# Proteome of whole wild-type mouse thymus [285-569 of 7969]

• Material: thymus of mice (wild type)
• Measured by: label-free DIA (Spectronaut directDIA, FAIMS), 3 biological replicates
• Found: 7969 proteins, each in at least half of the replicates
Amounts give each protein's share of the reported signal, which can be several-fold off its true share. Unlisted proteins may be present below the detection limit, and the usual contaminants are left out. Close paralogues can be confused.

| Symbol | Name | Share (%) |
| --- | --- | --- |
| Ppp1cc | Serine/threonine-protein phosphatase PP1-gamma catalytic subunit | 0.055 |
| Mcm3 | DNA replication licensing factor MCM3 | 0.055 |
| Actr2 | Actin-related protein 2 | 0.055 |
| Dek | Protein DEK | 0.054 |
| Atp5pb | ATP synthase peripheral stalk subunit b, mitochondrial | 0.054 |
| Glud1 | Glutamate dehydrogenase 1, mitochondrial | 0.054 |
| Psma5 | Proteasome subunit alpha type-5 | 0.054 |
| Psmb4 | Proteasome subunit beta type-4 | 0.054 |
| Prdx6 | Peroxiredoxin-6 | 0.053 |
| Khdrbs1 | KH domain-containing, RNA-binding, signal transduction-associated protein 1 | 0.053 |
| Sh3bgrl3 | SH3 domain-binding glutamic acid-rich-like protein 3 | 0.053 |
| Rpl28 | Large ribosomal subunit protein eL28 | 0.053 |
| Hspa4 | Heat shock 70 kDa protein 4 | 0.053 |
| Rpl35 | Large ribosomal subunit protein uL29 | 0.052 |
| Rhoa | Transforming protein RhoA | 0.052 |
| Sarnp | SAP domain-containing ribonucleoprotein | 0.052 |
| Lta4h | Leukotriene A-4 hydrolase | 0.052 |
| Capzb | F-actin-capping protein subunit beta | 0.052 |
| Cct5 | T-complex protein 1 subunit epsilon | 0.052 |
| Ppp2ca | Serine/threonine-protein phosphatase 2A catalytic subunit alpha isoform | 0.052 |
| Psma3 | Proteasome subunit alpha type-3 | 0.052 |
| Tufm | Elongation factor Tu, mitochondrial | 0.052 |
| Cox6c | Cytochrome c oxidase subunit 6C | 0.052 |
| Tf | Serotransferrin | 0.052 |
| Naca | Nascent polypeptide-associated complex subunit alpha, muscle-specific form | 0.051 |
| Etfb | Electron transfer flavoprotein subunit beta | 0.051 |
| Lrrc59 | Leucine-rich repeat-containing protein 59 | 0.051 |
| Arpc2 | Actin-related protein 2/3 complex subunit 2 | 0.05 |
| Fasn | Fatty acid synthase | 0.05 |
| Tagln2 | Transgelin-2 | 0.05 |
| Prdx5 | Peroxiredoxin-5, mitochondrial | 0.05 |
| Rpl18a | Large ribosomal subunit protein eL20 | 0.05 |
| Rpl23a | Large ribosomal subunit protein uL23 | 0.05 |
| Acaa2 | 3-ketoacyl-CoA thiolase, mitochondrial | 0.05 |
| Hdac1 | Histone deacetylase 1 | 0.049 |
| Cdc42 | Cell division control protein 42 homolog | 0.049 |
| Dut | Deoxyuridine 5'-triphosphate nucleotidohydrolase | 0.049 |
| Impdh2 | Inosine-5'-monophosphate dehydrogenase 2 | 0.049 |
| Ca3 | Carbonic anhydrase 3 | 0.048 |
| Hadha | Trifunctional enzyme subunit alpha, mitochondrial | 0.048 |
| H1-2 | Histone H1.2 | 0.048 |
| H1-0 | Histone H1.0 | 0.048 |
| Sdha | Succinate dehydrogenase [ubiquinone] flavoprotein subunit, mitochondrial | 0.048 |
| Arpc1b | Actin-related protein 2/3 complex subunit 1B | 0.048 |
| Gstp1 | Glutathione S-transferase P 1 | 0.048 |
| B2m | Beta-2-microglobulin | 0.048 |
| Sgpl1 | Sphingosine-1-phosphate lyase 1 | 0.047 |
| Hmgb1 | High mobility group protein B1 | 0.047 |
| Atp5pd | ATP synthase peripheral stalk subunit d, mitochondrial | 0.047 |
| Hp1bp3 | Heterochromatin protein 1-binding protein 3 | 0.047 |
| Ddx21 | Nucleolar RNA helicase 2 | 0.047 |
| Cox6b1 | Cytochrome c oxidase subunit 6B1 | 0.047 |
| Nme1 | Nucleoside diphosphate kinase A | 0.047 |
| Pgls | 6-phosphogluconolactonase | 0.047 |
| Asap2 | Arf-GAP with SH3 domain, ANK repeat and PH domain-containing protein 2 | 0.047 |
| Aldh2 | Aldehyde dehydrogenase, mitochondrial | 0.046 |
| Tubb2a | Tubulin beta-2A chain | 0.046 |
| Ezr | Ezrin | 0.046 |
| Erh | Enhancer of rudimentary homolog | 0.046 |
| Rps5 | Small ribosomal subunit protein uS7 | 0.046 |
| Psmb1 | Proteasome subunit beta type-1 | 0.046 |
| H2-Ab1 | H-2 class II histocompatibility antigen, A-D beta chain | 0.046 |
| Psat1 | Phosphoserine aminotransferase | 0.046 |
| Elob | Elongin-B | 0.046 |
| Elavl1 | ELAV-like protein 1 | 0.045 |
| Mcm7 | DNA replication licensing factor MCM7 | 0.045 |
| Hspa9 | Stress-70 protein, mitochondrial | 0.045 |
| Prdx6b | Peroxiredoxin-6 | 0.045 |
| Capza1 | F-actin-capping protein subunit alpha-1 | 0.045 |
| Top2a | DNA topoisomerase 2-alpha | 0.045 |
| Fkbp4 | Peptidyl-prolyl cis-trans isomerase FKBP4 | 0.045 |
| Nasp | Nuclear autoantigenic sperm protein | 0.045 |
| U2af2 | Splicing factor U2AF 65 kDa subunit | 0.045 |
| Rab5a | Ras-related protein Rab-5A | 0.045 |
| Atp5me | ATP synthase F(0) complex subunit e, mitochondrial | 0.045 |
| Alyref | THO complex subunit 4 | 0.044 |
| Agl | Glycogen debranching enzyme | 0.044 |
| Nop56 | Nucleolar protein 56 | 0.044 |
| Ruvbl2 | RuvB-like 2 | 0.044 |
| Rpl13a | Large ribosomal subunit protein uL13 | 0.043 |
| Psma2 | Proteasome subunit alpha type-2 | 0.043 |
| Rab7a | Ras-related protein Rab-7a | 0.043 |
| Ywhag | 14-3-3 protein gamma | 0.043 |
| Rpl32 | Large ribosomal subunit protein eL32 | 0.043 |
| Adh5 | Alcohol dehydrogenase class-3 | 0.043 |
| Gpx1 | Glutathione peroxidase 1 | 0.043 |
| Psmb3 | Proteasome subunit beta type-3 | 0.042 |
| Col6a1 | Collagen alpha-1(VI) chain | 0.042 |
| Hnrnpa0 | Heterogeneous nuclear ribonucleoprotein A0 | 0.042 |
| Rpl19 | Large ribosomal subunit protein eL19 | 0.042 |
| Kif14 | Kinesin-like protein KIF14 | 0.042 |
| Vars1 | Valine--tRNA ligase | 0.042 |
| Rpl21 | Large ribosomal subunit protein eL21 | 0.042 |
| Pgam1 | Phosphoglycerate mutase 1 | 0.041 |
| Fkbp5 | Peptidyl-prolyl cis-trans isomerase FKBP5 | 0.041 |
| Pdlim1 | PDZ and LIM domain protein 1 | 0.041 |
| Myh11 | Myosin-11 | 0.041 |
| Rab10 | Ras-related protein Rab-10 | 0.041 |
| Ddost | Dolichyl-diphosphooligosaccharide--protein glycosyltransferase 48 kDa subunit | 0.04 |
| Mybbp1a | Myb-binding protein 1A | 0.04 |
| Idh2 | Isocitrate dehydrogenase [NADP], mitochondrial | 0.04 |
| Clta | Clathrin light chain A | 0.04 |
| Col6a2 | Collagen alpha-2(VI) chain | 0.04 |
| Psma6 | Proteasome subunit alpha type-6 | 0.04 |
| H2-Q8 | H-2 class I histocompatibility antigen, Q8 alpha chain | 0.04 |
| Srsf6 | Serine/arginine-rich splicing factor 6 | 0.04 |
| Eif2s1 | Eukaryotic translation initiation factor 2 subunit 1 | 0.04 |
| Psme2 | Proteasome activator complex subunit 2 | 0.039 |
| Gsn | Gelsolin | 0.039 |
| Gmfg | Glia maturation factor gamma | 0.039 |
| Phb1 | Prohibitin 1 | 0.039 |
| Hnrnpul2 | Heterogeneous nuclear ribonucleoprotein U-like protein 2 | 0.039 |
| Septin1 | Septin-1 | 0.039 |
| Sfn | 14-3-3 protein sigma | 0.038 |
| Nap1l4 | Nucleosome assembly protein 1-like 4 | 0.038 |
| Prpf19 | Pre-mRNA-processing factor 19 | 0.038 |
| Lgals9 | Galectin-9 | 0.038 |
| Ppa1 | Inorganic pyrophosphatase | 0.038 |
| Fkbp1a | Peptidyl-prolyl cis-trans isomerase FKBP1A | 0.038 |
| Tnc | Tenascin | 0.038 |
| Sf3b1 | Splicing factor 3B subunit 1 | 0.038 |
| Tln1 | Talin-1 | 0.038 |
| Pdhb | Pyruvate dehydrogenase E1 component subunit beta, mitochondrial | 0.038 |
| Ddt | D-dopachrome decarboxylase | 0.037 |
| Psmb6 | Proteasome subunit beta type-6 | 0.037 |
| Syncrip | Heterogeneous nuclear ribonucleoprotein Q | 0.037 |
| Iqgap1 | Ras GTPase-activating-like protein IQGAP1 | 0.037 |
| Ganab | Neutral alpha-glucosidase AB | 0.037 |
| Srm | Spermidine synthase | 0.037 |
| Ckb | Creatine kinase B-type | 0.037 |
| Pgd | 6-phosphogluconate dehydrogenase, decarboxylating | 0.037 |
| Raly | RNA-binding protein Raly | 0.037 |
| Mcm6 | DNA replication licensing factor MCM6 | 0.037 |
| Serbp1 | SERPINE1 mRNA-binding protein 1 | 0.037 |
| Psmb10 | Proteasome subunit beta type-10 | 0.036 |
| Septin9 | Septin-9 | 0.036 |
| Rcc1 | Regulator of chromosome condensation | 0.036 |
| Cndp2 | Cytosolic non-specific dipeptidase | 0.036 |
| Cbr1 | Carbonyl reductase [NADPH] 1 | 0.036 |
| Dhx15 | ATP-dependent RNA helicase DHX15 | 0.036 |
| Sf3b2 | Splicing factor 3B subunit 2 | 0.036 |
| Bub3 | Mitotic checkpoint protein BUB3 | 0.036 |
| Rps7 | Small ribosomal subunit protein eS7 | 0.036 |
| Apoa1 | Apolipoprotein A-I | 0.036 |
| Idh3a | Isocitrate dehydrogenase [NAD] subunit alpha, mitochondrial | 0.036 |
| Serpinb6 | Serpin B6 | 0.036 |
| Sri | Sorcin | 0.036 |
| Arpc5 | Actin-related protein 2/3 complex subunit 5 | 0.036 |
| Rbm14 | RNA-binding protein 14 | 0.036 |
| Atox1 | Copper transport protein ATOX1 | 0.035 |
| Hdgf | Hepatoma-derived growth factor | 0.035 |
| Hprt1 | Hypoxanthine-guanine phosphoribosyltransferase | 0.035 |
| Fermt3 | Fermitin family homolog 3 | 0.035 |
| Flnb | Filamin-B | 0.035 |
| H2bc26/H2bu2 | Histone H2B type 3-B | 0.035 |
| Mif | Macrophage migration inhibitory factor | 0.035 |
| Ak2 | Adenylate kinase 2, mitochondrial | 0.035 |
| Rnps1 | RNA-binding protein with serine-rich domain 1 | 0.035 |
| Cyb5a | Cytochrome b5 | 0.035 |
| Hcls1 | Hematopoietic lineage cell-specific protein | 0.035 |
| Mcm4 | DNA replication licensing factor MCM4 | 0.035 |
| G3bp1 | Ras GTPase-activating protein-binding protein 1 | 0.035 |
| Ranbp1 | Ran-specific GTPase-activating protein | 0.035 |
| Psmc3 | 26S proteasome regulatory subunit 6A | 0.035 |
| Dstn | Destrin | 0.034 |
| Etfa | Electron transfer flavoprotein subunit alpha, mitochondrial | 0.034 |
| Nefm | Neurofilament medium polypeptide | 0.034 |
| Tcf7 | Transcription factor 7 | 0.034 |
| Uqcrfs1 | Cytochrome b-c1 complex subunit Rieske, mitochondrial | 0.034 |
| Ppid | Peptidyl-prolyl cis-trans isomerase D | 0.034 |
| Fcgbp | Fc fragment of IgG binding protein | 0.034 |
| Ube2i | SUMO-conjugating enzyme UBC9 | 0.033 |
| Trbc2 | T-cell receptor beta-2 chain C region | 0.033 |
| Lsm3 | U6 snRNA-associated Sm-like protein LSm3 | 0.033 |
| Ada | Adenosine deaminase | 0.033 |
| Fh | Fumarate hydratase, mitochondrial | 0.033 |
| Ptpn6 | Tyrosine-protein phosphatase non-receptor type 6 | 0.033 |
| Atp1a2 | Sodium/potassium-transporting ATPase subunit alpha-2 | 0.033 |
| Rpn1 | Dolichyl-diphosphooligosaccharide--protein glycosyltransferase subunit 1 | 0.033 |
| Srrt | Serrate RNA effector molecule homolog | 0.033 |
| Hint1 | Adenosine 5'-monophosphoramidase HINT1 | 0.033 |
| Acat1 | Acetyl-CoA acetyltransferase, mitochondrial | 0.033 |
| Stat1 | Signal transducer and activator of transcription 1 | 0.033 |
| Top2b | DNA topoisomerase 2-beta | 0.033 |
| Rbm8a | RNA-binding protein 8A | 0.032 |
| Impa1 | Inositol monophosphatase 1 | 0.032 |
| Setdb1 | Histone-lysine N-methyltransferase SETDB1 | 0.032 |
| Eif3e | Eukaryotic translation initiation factor 3 subunit E | 0.032 |
| Dnmt1 | DNA (cytosine-5)-methyltransferase 1 | 0.032 |
| Eif4b | Eukaryotic translation initiation factor 4B | 0.032 |
| Col6a3 | von Willebrand factor A domain-containing protein 1 | 0.032 |
| Mthfd1 | C-1-tetrahydrofolate synthase, cytoplasmic | 0.032 |
| Vdac3 | Non-selective voltage-gated ion channel VDAC3 | 0.032 |
| Cbx1 | Chromobox protein homolog 1 | 0.032 |
| Sec61b | Protein transport protein Sec61 subunit beta | 0.032 |
| Hivep3 | Transcription factor HIVEP3 | 0.032 |
| H2-L | H-2 class I histocompatibility antigen, L-D alpha chain | 0.031 |
| Uqcrc2 | Cytochrome b-c1 complex subunit 2, mitochondrial | 0.031 |
| Snrnp70 | U1 small nuclear ribonucleoprotein 70 kDa | 0.031 |
| Lsp1 | Lymphocyte-specific protein 1 | 0.031 |
| Luc7l2 | Putative RNA-binding protein Luc7-like 2 | 0.031 |
| Psmb8 | Proteasome subunit beta type-8 | 0.031 |
| Casp3 | Caspase-3 | 0.031 |
| Dlat | Dihydrolipoyllysine-residue acetyltransferase component of pyruvate dehydrogenase complex, mitochondrial | 0.031 |
| Rps23 | Small ribosomal subunit protein uS12 | 0.031 |
| Glo1 | Lactoylglutathione lyase | 0.031 |
| Rrm1 | Ribonucleoside-diphosphate reductase large subunit | 0.031 |
| Rpl38 | Large ribosomal subunit protein eL38 | 0.031 |
| Acot7 | Cytosolic acyl coenzyme A thioester hydrolase | 0.031 |
| Atp1a1 | Sodium/potassium-transporting ATPase subunit alpha-1 | 0.03 |
| Gart | Trifunctional purine biosynthetic protein adenosine-3 | 0.03 |
| Api5 | Apoptosis inhibitor 5 | 0.03 |
| Snrpa1 | U2 small nuclear ribonucleoprotein A' | 0.03 |
| Prkcsh | Glucosidase 2 subunit beta | 0.03 |
| Matr3 | Matrin-3 | 0.03 |
| Cyb5r3 | NADH-cytochrome b5 reductase 3 | 0.03 |
| Tpt1 | Translationally-controlled tumor protein | 0.03 |
| Atp5f1d | ATP synthase F(1) complex subunit delta, mitochondrial | 0.03 |
| Tapbp | Tapasin | 0.03 |
| Actn4 | Alpha-actinin-4 | 0.03 |
| Ogdh | 2-oxoglutarate dehydrogenase complex component E1 | 0.03 |
| Anxa4 | Annexin A4 | 0.03 |
| Nudc | Nuclear migration protein nudC | 0.03 |
| Rad23b | UV excision repair protein RAD23 homolog B | 0.03 |
| Eif3f | Eukaryotic translation initiation factor 3 subunit F | 0.03 |
| Cdc37 | Hsp90 co-chaperone Cdc37 | 0.03 |
| Nucks1 | Nuclear ubiquitous casein and cyclin-dependent kinase substrate 1 | 0.03 |
| Sf3b3 | Splicing factor 3B subunit 3 | 0.03 |
| Ppp1ca | Serine/threonine-protein phosphatase PP1-alpha catalytic subunit | 0.029 |
| Rpn2 | Dolichyl-diphosphooligosaccharide--protein glycosyltransferase subunit 2 | 0.029 |
| Hadh | Hydroxyacyl-coenzyme A dehydrogenase, mitochondrial | 0.029 |
| Lmna | Prelamin-A/C | 0.029 |
| Eif3c | Eukaryotic translation initiation factor 3 subunit C | 0.029 |
| Ca2 | Carbonic anhydrase 2 | 0.029 |
| Coro1b | Coronin-1B | 0.029 |
| Pdia6 | Protein disulfide-isomerase A6 | 0.029 |
| Tpm4 | Tropomyosin alpha-4 chain | 0.029 |
| Idh1 | Isocitrate dehydrogenase [NADP] cytoplasmic | 0.029 |
| Gnb1 | Guanine nucleotide-binding protein G(I)/G(S)/G(T) subunit beta-1 | 0.029 |
| Sptan1 | Spectrin alpha chain, non-erythrocytic 1 | 0.029 |
| Prkar1a | cAMP-dependent protein kinase type I-alpha regulatory subunit | 0.029 |
| Arhgap1 | Rho GTPase-activating protein 1 | 0.029 |
| Cnn2 | Calponin-2 | 0.029 |
| Fkbp3 | Peptidyl-prolyl cis-trans isomerase FKBP3 | 0.029 |
| Ssrp1 | FACT complex subunit SSRP1 | 0.029 |
| Copb2 | Coatomer subunit beta' | 0.028 |
| Vat1 | Synaptic vesicle membrane protein VAT-1 homolog | 0.028 |
| Ipo5 | Importin-5 | 0.028 |
| Septin11 | Septin-11 | 0.028 |
| Vwa5a | von Willebrand factor A domain-containing protein 5A | 0.028 |
| Col1a1 | Collagen alpha-1(I) chain | 0.028 |
| Esd | S-formylglutathione hydrolase | 0.028 |
| Sdhb | Succinate dehydrogenase [ubiquinone] iron-sulfur subunit, mitochondrial | 0.028 |
| Tardbp | TAR DNA-binding protein 43 | 0.028 |
| Lsm4 | U6 snRNA-associated Sm-like protein LSm4 | 0.028 |
| Eif2s3y | Eukaryotic translation initiation factor 2 subunit 3, Y-linked | 0.028 |
| Dld | Dihydrolipoyl dehydrogenase, mitochondrial | 0.028 |
| Pnp2 | Purine nucleoside phosphorylase | 0.028 |
| Ube2d2 | Ubiquitin-conjugating enzyme E2 D2 | 0.028 |
| Apex1 | DNA repair nuclease/redox regulator APEX1 | 0.028 |
| Anp32b | Acidic leucine-rich nuclear phosphoprotein 32 family member B | 0.028 |
| Mki67 | Proliferation marker protein Ki-67 | 0.028 |
| Pycard | Apoptosis-associated speck-like protein containing a CARD | 0.028 |
| Rbm39 | RNA-binding protein 39 | 0.028 |
| Ewsr1 | RNA-binding protein EWS | 0.027 |
| Cox7a2 | Cytochrome c oxidase subunit 7A2, mitochondrial | 0.027 |
| Prxl2b | Prostamide/prostaglandin F synthase | 0.027 |
| Skp1 | S-phase kinase-associated protein 1 | 0.027 |
| Eif3b | Eukaryotic translation initiation factor 3 subunit B | 0.027 |
| Kars1 | Lysine--tRNA ligase | 0.027 |
| Pnp | Purine nucleoside phosphorylase | 0.027 |
| Dlst | Dihydrolipoyllysine-residue succinyltransferase component of 2-oxoglutarate dehydrogenase complex, mitochondrial | 0.027 |
| Psmc5 | 26S proteasome regulatory subunit 8 | 0.027 |
| Magoh | Protein mago nashi homolog | 0.027 |
| Ptprcap | Protein tyrosine phosphatase receptor type C-associated protein | 0.027 |
| Paics | Bifunctional phosphoribosylaminoimidazole carboxylase/phosphoribosylaminoimidazole succinocarboxamide synthetase | 0.027 |
| Crip1 | Cysteine-rich protein 1 | 0.027 |
| Anxa1 | Annexin A1 | 0.027 |
| Sars1 | Serine--tRNA ligase, cytoplasmic | 0.027 |
| Serpina3k | Serine protease inhibitor A3K | 0.027 |
| Anxa11 | Annexin A11 | 0.026 |
| Eif3d | Eukaryotic translation initiation factor 3 subunit D | 0.026 |
| Ahsa1 | Activator of 90 kDa heat shock protein ATPase homolog 1 | 0.026 |
| Ctsb | Cathepsin B | 0.026 |
| Psmb9 | Proteasome subunit beta type-9 | 0.026 |